# DSCC1 – Sister chromatid cohesion protein DCC1 in Mus musculus

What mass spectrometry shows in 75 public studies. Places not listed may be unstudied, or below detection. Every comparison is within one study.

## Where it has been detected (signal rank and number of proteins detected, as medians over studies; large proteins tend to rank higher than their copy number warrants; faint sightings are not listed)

- mini-oocytes: rank 1900 of 6000 (1 study)
- B cells: rank 2600 of 7500 (1 study)
- full-grown oocytes: rank 2200 of 4200 (1 study)
- B16-F10 cells: rank 3000 of 7400 (1 study)
- ML-1 cells: rank 3200 of 7000 (1 study)
- oocytes: rank 2600 of 4700 (2 studies, 1600 to 3600)
- fetal liver HSPCs: rank 2200 of 3300 (1 study)
- embryo head: rank 3400 of 7400 (1 study)
- posterior presomitic mesoderm: rank 3400 of 7400 (1 study)
- T-cell blasts: rank 2500 of 4100 (1 study)
- embryonic stem cells: rank 3200 of 6600 (10 studies, middle half 3000 to 3400)
- somites: rank 3500 of 7500 (1 study)
- Th2 cells: rank 3500 of 7200 (1 study)
- Pfa1 cells: rank 2600 of 4100 (1 study)
- E0771 cells: rank 3200 of 6000 (1 study)
- NIH-3T3 cells: rank 3400 of 6800 (1 study)
- anterior presomitic mesoderm: rank 3600 of 7500 (1 study)
- gastruloids: rank 2800 of 4400 (1 study)
- retinal progenitor cells: rank 2900 of 4700 (1 study)
- Hepa 1-6 cells: rank 3800 of 7800 (1 study)
- small cell lung cancer cells: rank 3200 of 5700 (1 study)
- head: rank 3300 of 5800 (1 study)
- spermatogonia: rank 3400 of 5900 (2 studies, 1900 to 4900)
- MH22a cells: rank 3600 of 6300 (1 study)
- CD8+ T cells: rank 3800 of 6800 (8 studies, middle half 3400 to 4200)
- immortalized macrophages: rank 3200 of 4900 (1 study)
- activated splenocytes: rank 3300 of 5000 (1 study)
- T cells: rank 3800 of 6800 (2 studies, 3700 to 4000)
- hematopoietic progenitor cells: rank 3900 of 6600 (1 study)
- blood progenitor cells: rank 4300 of 8300 (1 study)
- MEF cells: rank 3400 of 5100 (1 study)
- pancreatic cancer organoids: rank 3400 of 5100 (1 study)
- C2C12 cells: rank 4100 of 7200 (1 study)
- lymph node T cells: rank 4100 of 7000 (1 study)
- embryo: rank 3800 of 5700 (1 study)
- mIMCD3 cells: rank 3700 of 5500 (1 study)
- MIN6 cells: rank 4600 of 8300 (1 study)
- CD4+ T cells: rank 4200 of 6900 (2 studies, 3400 to 5000)
- J774A.1 cells: rank 4000 of 5900 (1 study)
- cytotoxic T cells: rank 4300 of 6800 (3 studies, 3400 to 4300)
- thymus: rank 4700 of 8000 (1 study)
- CGR8 cells: rank 4100 of 6000 (1 study)
- embryonic fibroblasts: rank 4500 of 6900 (5 studies, 2900 to 5200)
- hepatoma cells: rank 5100 of 8600 (1 study)
- MutuDC cells: rank 4400 of 6400 (1 study)
- small intestine: rank 4600 of 6900 (1 study)
- BV-2 cells: rank 5500 of 8100 (1 study)
- IMG microglial cells: rank 5700 of 8300 (1 study)

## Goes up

- primary B cells from mouse lymph nodes, activated in culture; LPS + IL-4 stimulation vs naive: quantified only in LPS + IL-4 (n=3)
- primary B cells from mouse lymph nodes; activated vs naive: quantified only in Activated control (n=3)
- B cells purified from lymph nodes of adult C57BL/6 mice; anti-CD40 (40 h) vs naive: quantified only in CD40 (n=3)
- B cells purified from lymph nodes of adult C57BL/6 mice; anti-CD40 + IL-4 (40 h) vs naive: quantified only in CD40 + IL-4 (n=3)
- B cells purified from lymph nodes of adult C57BL/6 mice; anti-IgM (40 h) vs naive: quantified only in IgM (n=3)
- B cells purified from lymph nodes of adult C57BL/6 mice; anti-IgM + anti-CD40 (40 h) vs naive: quantified only in IgM + CD40 (n=3); this study has 2 more such comparisons
- CD8+ T cells from wild-type mice; CD3/CD28 stimulation for 48 h vs not stimulated, Foxk1 knockout: quantified only in KO 48 h (n=4)
- EpCAM+ colonic epithelial cells sorted from distal colon of C57BL/6 mice; CRM12 C. rodentium-attached cells (6 dpi) vs uninfected: 1.4× (n=3)
- mouse embryonic stem cell-derived gastruloids; 48 h vs 0 h: 1.6× (n=3)
- mouse embryonic stem cell-derived gastruloids; 72 h vs 0 h: 1.7× (n=3)
- mouse embryonic stem cell-derived gastruloids; 96 h vs 0 h: 1.5× (n=3)
- mouse embryonic stem cell-derived gastruloids; 120 h vs 0 h: 1.6× (n=3)
- intestinal epithelial cells isolated from the colon of mice; wild-type Citrobacter rodentium infection vs uninfected: 1.5× (n=2)
- oocyte-like cells (mini-oocytes) induced in culture from mouse embryonic stem cells vs fully grown oocytes collected from ovaries of mice; 4F mini-oocytes (day 21) vs in vivo fully grown oocytes: 1.9× (n=3)
- oocyte-like cells (mini-oocytes) induced in culture from mouse embryonic stem cells vs fully grown oocytes collected from ovaries of mice; 8F mini-oocytes (day 21) vs in vivo fully grown oocytes: 1.8× (n=3)

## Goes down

- splenic follicular B cells from mice, sorted and activated in culture with anti-IgM and IL-4 for 24 h; Myc knockout vs control: 2.5× (n=3)
- primary B cells from mouse lymph nodes, activated in culture; rapamycin vs no rapamycin, both with anti-IgM + anti-CD40 + IL-4: 5× (n=3)
- primary B cells from mouse lymph nodes; MYCi361 vs untreated, both activated: 3.1× (n=3)
- splenic CD23+ B cells from mice, purified and stimulated in vitro; TLR9 ligand added vs none, in wild-type B cells stimulated with anti-IgM and anti-CD40: 1.5× (n=4)
- splenic CD23+ B cells from mice, purified and stimulated in vitro; TLR9 ligand added vs none, in Rock1 knockout B cells stimulated with anti-IgM and anti-CD40: 1.5× (n=4)
- primary CD4+ T cells from mice transduced with an empty vector; CD3/CD28 activation for 48 h vs non-stimulated, empty vector: 1.5× (n=4)
- EpCAM+ colonic epithelial cells sorted from distal colon of C57BL/6 mice; C. rodentium-attached vs non-attached cells, wild-type infection at 6 dpi: 1.8× (n=3)
- EpCAM+ colonic epithelial cells sorted from distal colon of C57BL/6 mice; C. rodentium-attached vs non-attached cells, CRM12 infection at 6 dpi: 1.3× (n=3)
- heads of mouse embryos; Dscc1 knockout vs wild type: 9.6× (n=2)
- immortalized mouse embryonic fibroblasts; Clpp knockout plus Lonp1 knockdown vs control: quantified only in control (n=3)
- immortalized mouse embryonic fibroblasts; Lonp1 siRNA knockdown vs non-targeting siRNA, both in Clpp knockout cells: quantified only in CLPP KO (n=3)
- cultured primary mouse mast cells; IL-4 vs untreated: 2× (n=4)
- cultured primary mouse mast cells; IgE and IL-4 vs untreated: 2.7× (n=4)
- cultured primary mouse mast cells; IgE and IL-33 vs untreated: 1.5× (n=4)
- cultured primary mouse mast cells; IgE, IL-4 and IL-33 vs untreated: 2.2× (n=4)
- mouse embryonic fibroblast (MEF) cells; osmotic stress (sucrose 450 mosm/L, 24 h) vs control medium, both mock transfected: 2.5× (n=5)
- oocytes isolated from mouse ovaries; postnatal day 15 vs day 10: 3.1× (n=6)
- sorted male germ cells from mouse testis; zygotene vs leptotene spermatocytes: 1.5× (n=3)
- spleen of C57BL/6J mice; 4 weeks vs 1 week of age: 2.3× (n=10)
- spleen of C57BL/6J mice; 8 weeks vs 4 weeks of age: 1.7× (n=10)
- splenic B cells from adult C57BL/6J mice; fluvastatin pre-treatment vs none, both LPS + IL-4 in normal medium: 2.2× (n=4)
- in vitro polarised CD4+ T cells from spleen and lymph nodes of mice; pathogenic Th2 (TSLP + anti-GITR) vs classical Th2 polarisation, in HDAC1 knockout cells: 1.3× (n=4)

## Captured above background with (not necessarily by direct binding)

- anti-HA pull-downs from mouse B3 pre-B cells; HA-IKZF1 wild-type pull-down vs control cells pull-down: quantified only in IKZF1 wild type (n=3)